Title: Protein content of fresh-frozen human HEK293 cells after 10 minutes of heating in lysis buffer (1 to 247 of 3460)

HEK293 cells were frozen directly after harvest, without formalin fixation. They were lysed in SDS buffer and heated for 10 minutes at 95 °C before clean-up, digestion and label-free mass spectrometry. They served as the unfixed reference in a study of how fixation and heat de-crosslinking time affect protein recovery.

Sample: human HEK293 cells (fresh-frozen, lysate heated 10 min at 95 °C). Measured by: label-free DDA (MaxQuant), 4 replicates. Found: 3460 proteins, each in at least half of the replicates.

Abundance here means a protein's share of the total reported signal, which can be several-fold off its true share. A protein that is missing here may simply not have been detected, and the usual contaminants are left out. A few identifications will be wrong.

1. ACTG1 (Actin, cytoplasmic 2) [P63261]	2.3%
2. H4C1 (Histone H4) [P62805]	2.2%
3. HSPA1B/HSPA1A (Heat shock 70 kDa protein 1B) [P0DMV9]	2%
4. HSP90AA1 (Heat shock protein HSP 90-alpha) [P07900]	1.8%
5. H2BC21/H2BC3/H2BC17 (Histone H2B type 2-E) [Q16778]	1.6%
6. EEF1A1/EEF1A1P5 (Elongation factor 1-alpha 1) [P68104]	1.6%
7. EEF2 (Elongation factor 2) [P13639]	1.3%
8. NPM1 (Nucleophosmin) [P06748]	1.3%
9. ENO1 (Alpha-enolase) [P06733]	1.2%
10. VIM (Vimentin) [P08670]	1.2%
11. HNRNPA2B1 (Heterogeneous nuclear ribonucleoproteins A2/B1) [P22626]	1.1%
12. H3-3A (Histone H3.3) [P84243]	0.97%
13. H1-2 (Histone H1.2) [P16403]	0.94%
14. GAPDH (Glyceraldehyde-3-phosphate dehydrogenase) [P04406]	0.93%
15. HSPD1 (60 kDa heat shock protein, mitochondrial) [P10809]	0.93%
16. HSP90AB1 (Heat shock protein HSP 90-beta) [P08238]	0.88%
17. HSPA8 (Heat shock cognate 71 kDa protein) [P11142]	0.87%
18. TUBA1B/TUBA4A (Tubulin alpha-1B chain) [P68363]	0.83%
19. H2AC20/H2AC18/H2AC14/… (Histone H2A type 2-C) [Q16777]	0.81%
20. PKM (Pyruvate kinase PKM) [P14618]	0.74%
21. YWHAE (14-3-3 protein epsilon) [P62258]	0.7%
22. TUBB4B (Tubulin beta-4B chain) [P68371]	0.67%
23. ALDOA (Fructose-bisphosphate aldolase A) [P04075]	0.66%
24. HNRNPM (Heterogeneous nuclear ribonucleoprotein M) [P52272]	0.64%
25. HNRNPA1/HNRNPA1L2 (Heterogeneous nuclear ribonucleoprotein A1) [P09651]	0.61%
26. RPS27A (Ubiquitin-ribosomal protein eS31 fusion protein) [P62979]	0.61%
27. PRDX1 (Peroxiredoxin-1) [Q06830]	0.58%
28. HNRNPK (Heterogeneous nuclear ribonucleoprotein K) [P61978]	0.56%
29. TPI1 (Triosephosphate isomerase) [P60174]	0.56%
30. CKB (Creatine kinase B-type) [P12277]	0.54%
31. LDHB (L-lactate dehydrogenase B chain) [P07195]	0.53%
32. DPYSL5 (Dihydropyrimidinase-related protein 5) [Q9BPU6]	0.52%
33. NCL (Nucleolin) [P19338]	0.49%
34. NME2 (Nucleoside diphosphate kinase B) [P22392]	0.46%
35. SFPQ (Splicing factor, proline- and glutamine-rich) [P23246]	0.45%
36. FASN (Fatty acid synthase) [P49327]	0.45%
37. CCT8 (T-complex protein 1 subunit theta) [P50990]	0.43%
38. PARP1 (Poly [ADP-ribose] polymerase 1) [P09874]	0.42%
39. HSPA9 (Stress-70 protein, mitochondrial) [P38646]	0.42%
40. HSP90B1 (Endoplasmin) [P14625]	0.4%
41. PRKDC (DNA-dependent protein kinase catalytic subunit) [P78527]	0.39%
42. HNRNPC (Heterogeneous nuclear ribonucleoproteins C1/C2) [P07910]	0.39%
43. ACTN4 (Alpha-actinin-4) [O43707]	0.38%
44. HNRNPU (Heterogeneous nuclear ribonucleoprotein U) [Q00839]	0.38%
45. HNRNPA0 (Heterogeneous nuclear ribonucleoprotein A0) [Q13151]	0.38%
46. GPI (Glucose-6-phosphate isomerase) [P06744]	0.36%
47. CCT2 (T-complex protein 1 subunit beta) [P78371]	0.35%
48. RPS3A (Small ribosomal subunit protein eS1) [P61247]	0.35%
49. PPIA (Peptidyl-prolyl cis-trans isomerase A) [P62937]	0.35%
50. HNRNPH1 (Heterogeneous nuclear ribonucleoprotein H) [P31943]	0.35%
51. NONO (Non-POU domain-containing octamer-binding protein) [Q15233]	0.34%
52. EIF4A1 (Eukaryotic initiation factor 4A-I) [P60842]	0.33%
53. MATR3 (Matrin-3) [P43243]	0.32%
54. CALR (Calreticulin) [P27797]	0.32%
55. EIF5A/EIF5AL1/EIF5A2 (Eukaryotic translation initiation factor 5A-1) [P63241]	0.31%
56. CCT5 (T-complex protein 1 subunit epsilon) [P48643]	0.3%
57. LMNB1 (Lamin-B1) [P20700]	0.3%
58. HNRNPL (Heterogeneous nuclear ribonucleoprotein L) [P14866]	0.29%
59. PA2G4 (Proliferation-associated protein 2G4) [Q9UQ80]	0.29%
60. DDX5 (Probable ATP-dependent RNA helicase DDX5) [P17844]	0.28%
61. RPS4X (Small ribosomal subunit protein eS4, X isoform) [P62701]	0.28%
62. DHX9 (ATP-dependent RNA helicase A) [Q08211]	0.27%
63. RAN (GTP-binding nuclear protein Ran) [P62826]	0.27%
64. MYH9 (Myosin-9) [P35579]	0.26%
65. SLC25A6 (ADP/ATP translocase 3) [P12236]	0.26%
66. TUFM (Elongation factor Tu, mitochondrial) [P49411]	0.26%
67. ILF3 (Interleukin enhancer-binding factor 3) [Q12906]	0.26%
68. CCT3 (T-complex protein 1 subunit gamma) [P49368]	0.26%
69. CCT7 (T-complex protein 1 subunit eta) [Q99832]	0.26%
70. UCHL1 (Ubiquitin carboxyl-terminal hydrolase isozyme L1) [P09936]	0.26%
71. EEF1G (Elongation factor 1-gamma) [P26641]	0.25%
72. ATP5F1A (ATP synthase F(1) complex subunit alpha, mitochondrial) [P25705]	0.25%
73. CANX (Calnexin) [P27824]	0.25%
74. RPL3 (Large ribosomal subunit protein uL3) [P39023]	0.24%
75. SERBP1 (SERPINE1 mRNA-binding protein 1) [Q8NC51]	0.24%
76. PGK1 (Phosphoglycerate kinase 1) [P00558]	0.24%
77. CCT6A (T-complex protein 1 subunit zeta) [P40227]	0.24%
78. RPL7 (Large ribosomal subunit protein uL30) [P18124]	0.23%
79. HSPA6 (Heat shock 70 kDa protein 6) [P17066]	0.23%
80. HNRNPA3 (Heterogeneous nuclear ribonucleoprotein A3) [P51991]	0.23%
81. PGAM1 (Phosphoglycerate mutase 1) [P18669]	0.23%
82. TCP1 (T-complex protein 1 subunit alpha) [P17987]	0.22%
83. CCT4 (T-complex protein 1 subunit delta) [P50991]	0.22%
84. ATP5F1B (ATP synthase F(1) complex subunit beta, mitochondrial) [P06576]	0.22%
85. LDHA (L-lactate dehydrogenase A chain) [P00338]	0.22%
86. RPL6 (Large ribosomal subunit protein eL6) [Q02878]	0.22%
87. H2BC4/H2BC14/H2BC15/… (Histone H2B type 1-C/E/F/G/I) [P62807]	0.21%
88. FLNA (Filamin-A) [P21333]	0.21%
89. KPNB1 (Importin subunit beta-1) [Q14974]	0.21%
90. RPL7A (Large ribosomal subunit protein eL8) [P62424]	0.21%
91. P4HB (Protein disulfide-isomerase) [P07237]	0.21%
92. PCBP2 (Poly(rC) binding protein 2) [F8VZX2]	0.21%
93. CLTC (Clathrin heavy chain 1) [Q00610]	0.2%
94. PDIA3 (Protein disulfide-isomerase A3) [P30101]	0.19%
95. HSPA5 (Endoplasmic reticulum chaperone BiP) [P11021]	0.19%
96. RPL4 (Large ribosomal subunit protein uL4) [P36578]	0.19%
97. TRIM28 (Transcription intermediary factor 1-beta) [Q13263]	0.19%
98. DDX21 (Nucleolar RNA helicase 2) [Q9NR30]	0.19%
99. RPS19 (Small ribosomal subunit protein eS19) [P39019]	0.19%
100. PCNA (Proliferating cell nuclear antigen) [P12004]	0.19%
101. FKBP4 (Peptidyl-prolyl cis-trans isomerase FKBP4) [Q02790]	0.19%
102. RPL13 (Large ribosomal subunit protein eL13) [P26373]	0.19%
103. PFN1 (Profilin-1) [P07737]	0.18%
104. YWHAZ (14-3-3 protein zeta/delta) [P63104]	0.18%
105. RPL5 (Large ribosomal subunit protein uL18) [P46777]	0.18%
106. RBMX (RNA-binding motif protein, X chromosome) [P38159]	0.18%
107. KHSRP (Far upstream element-binding protein 2) [Q92945]	0.18%
108. MDH2 (Malate dehydrogenase, mitochondrial) [P40926]	0.18%
109. RPS11 (Small ribosomal subunit protein uS17) [P62280]	0.17%
110. RPS18 (Small ribosomal subunit protein uS13) [P62269]	0.17%
111. RPL8 (Large ribosomal subunit protein uL2) [P62917]	0.17%
112. PRDX2 (Peroxiredoxin-2) [P32119]	0.17%
113. PRKCSH (Glucosidase 2 subunit beta) [P14314]	0.17%
114. CFL1 (Cofilin-1) [P23528]	0.16%
115. RPS9 (Small ribosomal subunit protein uS4) [P46781]	0.16%
116. DKFZp686J1372 (Epididymis luminal protein 189) [Q5HYB6]	0.16%
117. HNRNPR (Heterogeneous nuclear ribonucleoprotein R) [O43390]	0.16%
118. RPL12 (Large ribosomal subunit protein uL11) [P30050]	0.16%
119. RACK1 (Small ribosomal subunit protein RACK1) [P63244]	0.16%
120. STIP1 (Stress-induced-phosphoprotein 1) [P31948]	0.16%
121. RPLP0/RPLP0P6 (Large ribosomal subunit protein uL10) [P05388]	0.16%
122. GOT2 (Aspartate aminotransferase, mitochondrial) [P00505]	0.15%
123. RPS23 (Small ribosomal subunit protein uS12) [P62266]	0.15%
124. ACLY (ATP-citrate synthase) [P53396]	0.15%
125. PTBP1 (Polypyrimidine tract-binding protein 1) [P26599]	0.15%
126. VCP (Transitional endoplasmic reticulum ATPase) [P55072]	0.15%
127. PHB1 (Prohibitin 1) [P35232]	0.15%
128. PDIA4 (Protein disulfide-isomerase A4) [P13667]	0.15%
129. AHCY (Adenosylhomocysteinase) [P23526]	0.15%
130. RPS3 (Small ribosomal subunit protein uS3) [P23396]	0.14%
131. RPSA (Small ribosomal subunit protein uS2) [P08865]	0.14%
132. HSPA4 (Heat shock 70 kDa protein 4) [P34932]	0.14%
133. TXN (Thioredoxin) [P10599]	0.14%
134. PTMA (Prothymosin alpha) [P06454]	0.14%
135. DDX39B (Spliceosome RNA helicase DDX39B) [Q13838]	0.14%
136. PHB2 (Prohibitin-2) [Q99623]	0.14%
137. YBX1 (Y-box-binding protein 1) [P67809]	0.14%
138. DDX17 (Probable ATP-dependent RNA helicase DDX17) [Q92841]	0.14%
139. CSE1L (Exportin-2) [P55060]	0.14%
140. XRCC6 (X-ray repair cross-complementing protein 6) [P12956]	0.14%
141. ACTA1/ACTC1/ACTG2/… (Actin, alpha skeletal muscle) [P68133]	0.14%
142. TUBB (Tubulin beta chain) [P07437]	0.14%
143. EPRS1 (Bifunctional glutamate/proline--tRNA ligase) [P07814]	0.13%
144. HMGB1/HMGB1P1 (High mobility group protein B1) [P09429]	0.13%
145. RPS5 (Small ribosomal subunit protein uS7) [P46782]	0.13%
146. SOD1 (Superoxide dismutase [Cu-Zn]) [P00441]	0.13%
147. UBA1 (Ubiquitin-like modifier-activating enzyme 1) [P22314]	0.13%
148. RPS2 (Small ribosomal subunit protein uS5) [P15880]	0.13%
149. RPS20 (Small ribosomal subunit protein uS10) [P60866]	0.13%
150. EIF4G1 (Eukaryotic translation initiation factor 4 gamma 1) [E7EUU4]	0.13%
151. SRSF1 (Serine/arginine-rich splicing factor 1) [Q07955]	0.13%
152. LRPPRC (Leucine-rich PPR motif-containing protein, mitochondrial) [P42704]	0.13%
153. EIF3A (Eukaryotic translation initiation factor 3 subunit A) [Q14152]	0.13%
154. GANAB (Neutral alpha-glucosidase AB) [Q14697]	0.13%
155. CS (Citrate synthase, mitochondrial) [O75390]	0.13%
156. HNRNPD (Heterogeneous nuclear ribonucleoprotein D0) [Q14103]	0.13%
157. ATP1A1 (Sodium/potassium-transporting ATPase subunit alpha-1) [P05023]	0.13%
158. NUDC (Nuclear migration protein nudC) [Q9Y266]	0.13%
159. H3-7 (Histone H3-7) [Q5TEC6]	0.13%
160. TKT (Transketolase) [P29401]	0.13%
161. TRAP1 (Heat shock protein 75 kDa, mitochondrial) [Q12931]	0.13%
162. ANXA2/ANXA2P2 (Annexin A2) [P07355]	0.13%
163. PRPF8 (Pre-mRNA-processing-splicing factor 8) [Q6P2Q9]	0.13%
164. SPTAN1 (Spectrin alpha chain, non-erythrocytic 1) [Q13813]	0.12%
165. SHMT2 (Serine hydroxymethyltransferase, mitochondrial) [P34897]	0.12%
166. HSPE1 (10 kDa heat shock protein, mitochondrial) [P61604]	0.12%
167. KRT8 (Keratin, type II cytoskeletal 8) [P05787]	0.12%
168. RPL17 (Large ribosomal subunit protein uL22) [P18621]	0.12%
169. RANBP1 (Ran-specific GTPase-activating protein) [P43487]	0.12%
170. PEBP1 (Phosphatidylethanolamine-binding protein 1) [P30086]	0.12%
171. RPL28 (Large ribosomal subunit protein eL28) [P46779]	0.12%
172. SRSF3 (Serine/arginine-rich splicing factor 3) [P84103]	0.12%
173. RPS14 (Small ribosomal subunit protein uS11) [P62263]	0.12%
174. DYNC1H1 (Cytoplasmic dynein 1 heavy chain 1) [Q14204]	0.12%
175. SET/SETSIP (Protein SET) [Q01105]	0.12%
176. FUS (RNA-binding protein FUS) [P35637]	0.12%
177. PPP2R1A (Serine/threonine-protein phosphatase 2A 65 kDa regulatory subunit A alpha isoform) [P30153]	0.12%
178. TOP2A (DNA topoisomerase 2-alpha) [P11388]	0.12%
179. NOLC1 (Nucleolar and coiled-body phosphoprotein 1) [Q14978]	0.11%
180. RPL10A (Large ribosomal subunit protein uL1) [P62906]	0.11%
181. MTHFD1 (C-1-tetrahydrofolate synthase, cytoplasmic) [P11586]	0.11%
182. SNRPD2 (Small nuclear ribonucleoprotein Sm D2) [P62316]	0.11%
183. RPS12 (Small ribosomal subunit protein eS12) [P25398]	0.11%
184. PRDX6 (Peroxiredoxin-6) [P30041]	0.11%
185. PABPC1/PABPC3 (Polyadenylate-binding protein 1) [P11940]	0.11%
186. DDX3X (ATP-dependent RNA helicase DDX3X) [O00571]	0.11%
187. IPO5 (Importin-5) [O00410]	0.11%
188. MYBBP1A (Myb-binding protein 1A) [Q9BQG0]	0.11%
189. RPLP2 (Large ribosomal subunit protein P2) [P05387]	0.11%
190. SPTBN1 (Spectrin beta chain, non-erythrocytic 1) [Q01082]	0.11%
191. RPS25 (Small ribosomal subunit protein eS25) [P62851]	0.1%
192. TBCA (Tubulin-specific chaperone A) [O75347]	0.1%
193. MYH10 (Myosin-10) [P35580]	0.1%
194. GDI2 (Rab GDP dissociation inhibitor beta) [P50395]	0.1%
195. NASP (Nuclear autoantigenic sperm protein) [P49321]	0.1%
196. RPS16 (Small ribosomal subunit protein uS9) [P62249]	0.1%
197. RPL23A (Large ribosomal subunit protein uL23) [P62750]	0.1%
198. G3BP1 (Ras GTPase-activating protein-binding protein 1) [Q13283]	0.1%
199. RPL10 (Ribosomal protein L10) [F8W7C6]	0.1%
200. RPS13 (Small ribosomal subunit protein uS15) [P62277]	0.099%
201. IGF2BP1 (Insulin-like growth factor 2 mRNA-binding protein 1) [Q9NZI8]	0.099%
202. OAT (Ornithine aminotransferase, mitochondrial) [P04181]	0.098%
203. BCAP31 (B-cell receptor-associated protein 31) [P51572]	0.097%
204. PARK7 (Parkinson disease protein 7) [Q99497]	0.096%
205. RPL27 (Large ribosomal subunit protein eL27) [P61353]	0.096%
206. XRCC5 (X-ray repair cross-complementing protein 5) [P13010]	0.096%
207. RPL18 (Large ribosomal subunit protein eL18) [Q07020]	0.094%
208. PRDX3 (Thioredoxin-dependent peroxide reductase, mitochondrial) [P30048]	0.094%
209. PLS3 (Plastin-3) [P13797]	0.094%
210. ATP2A2 (Sarcoplasmic/endoplasmic reticulum calcium ATPase 2) [P16615]	0.093%
211. MKI67 (Proliferation marker protein Ki-67) [P46013]	0.093%
212. PTGES3 (Prostaglandin E synthase 3) [Q15185]	0.093%
213. GART (Trifunctional purine biosynthetic protein adenosine-3) [P22102]	0.093%
214. MIF (Macrophage migration inhibitory factor) [P14174]	0.093%
215. RPL9 (Large ribosomal subunit protein uL6) [P32969]	0.092%
216. RPL18A (Large ribosomal subunit protein eL20) [Q02543]	0.091%
217. RPL26 (Large ribosomal subunit protein uL24) [P61254]	0.091%
218. GLO1 (Lactoylglutathione lyase) [Q04760]	0.09%
219. SF3B1 (Splicing factor 3B subunit 1) [O75533]	0.09%
220. RPL15 (Large ribosomal subunit protein eL15) [P61313]	0.09%
221. YWHAB (14-3-3 protein beta/alpha) [P31946]	0.089%
222. SND1 (Staphylococcal nuclease domain-containing protein 1) [Q7KZF4]	0.089%
223. LUC7L2 (Putative RNA-binding protein Luc7-like 2) [Q9Y383]	0.089%
224. RBM14 (RNA-binding protein 14) [Q96PK6]	0.089%
225. RPL32 (Large ribosomal subunit protein eL32) [P62910]	0.088%
226. RPL23 (Large ribosomal subunit protein uL14) [P62829]	0.088%
227. SNRNP70 (U1 small nuclear ribonucleoprotein 70 kDa) [P08621]	0.088%
228. RPL21 (Large ribosomal subunit protein eL21) [P46778]	0.088%
229. VDAC1 (Non-selective voltage-gated ion channel VDAC1) [P21796]	0.087%
230. COX4I1 (Cytochrome c oxidase subunit 4 isoform 1, mitochondrial) [P13073]	0.087%
231. FBL (rRNA 2'-O-methyltransferase fibrillarin) [P22087]	0.086%
232. CALM3/CALM2/CALM1 (Calmodulin-3) [P0DP25]	0.086%
233. MACROH2A1 (Core histone macro-H2A.1) [O75367]	0.086%
234. RPL14 (Large ribosomal subunit protein eL14) [P50914]	0.086%
235. RBBP7 (Histone-binding protein RBBP7) [Q16576]	0.086%
236. RPS6 (Small ribosomal subunit protein eS6) [P62753]	0.086%
237. STRAP (Serine-threonine kinase receptor-associated protein) [Q9Y3F4]	0.085%
238. VCL (Vinculin) [P18206]	0.085%
239. ST13/ST13P5/ST13P4 (Hsc70-interacting protein) [P50502]	0.085%
240. EIF3C/EIF3CL (Eukaryotic translation initiation factor 3 subunit C) [Q99613]	0.084%
241. PPIB (Peptidyl-prolyl cis-trans isomerase B) [P23284]	0.084%
242. ALYREF (THO complex subunit 4) [Q86V81]	0.084%
243. TOP1 (DNA topoisomerase 1) [P11387]	0.084%
244. RPS7 (Small ribosomal subunit protein eS7) [P62081]	0.084%
245. CAP1 (Adenylyl cyclase-associated protein 1) [Q01518]	0.084%
246. SNRNP200 (U5 small nuclear ribonucleoprotein 200 kDa helicase) [O75643]	0.083%
247. TARS1 (Threonine--tRNA ligase 1, cytoplasmic) [P26639]	0.08%

Histones, heat shock proteins, translation factors, glycolytic enzymes and heterogeneous nuclear ribonucleoproteins dominate, as expected for a proliferating cultured cell line. Neuronal-type proteins such as DPYSL5 and creatine kinase B are prominent, in keeping with the known neuronal features of HEK293 cells. The four replicates are repeat samples of one cell line, derived from a single individual, not independent donors.